Title: Bacillus subtilis rapC Regulatory protein RapC

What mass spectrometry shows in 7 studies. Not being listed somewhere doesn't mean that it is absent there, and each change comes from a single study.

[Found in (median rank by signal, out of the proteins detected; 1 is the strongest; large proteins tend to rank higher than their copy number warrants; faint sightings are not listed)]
spores; no. 900 of 1800 (1 study)
cultured cells; no. 940 of 1700 (3 studies, 760 to 1000)
pellicle biofilm; no. 1300 of 2500 (1 study)

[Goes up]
Bacillus subtilis PY79 wild-type cells | 3% ethanol (60 min) vs untreated | 2.8x (n=3)
Bacillus subtilis PY79 cells with clean deletion of rsbRA-rsbS and all other stressosome components | 3% ethanol (60 min) vs untreated, in stressosome deletion strain | 2.1x (n=3)
Bacillus subtilis PY79 cells with stop codons in rsbRA and rsbS and deletion of other stressosome components | 3% ethanol (60 min) vs untreated, in rsbRA/rsbS stop-codon strain | 1.8x (n=3)

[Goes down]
crude membrane fraction of Bacillus subtilis 168 carrying pRAG3::isaA grown in LB medium | subtilin-induced IsaA production (2 h) vs non-induced | quantified only in non-induced (n=3)
pellicle biofilm of Bacillus subtilis NCIB 3610 | 20 h vs 8 h of biofilm growth | 4.3x (n=3)
pellicle biofilm of Bacillus subtilis NCIB 3610 | 32 h vs 8 h of biofilm growth | 4.8x (n=3)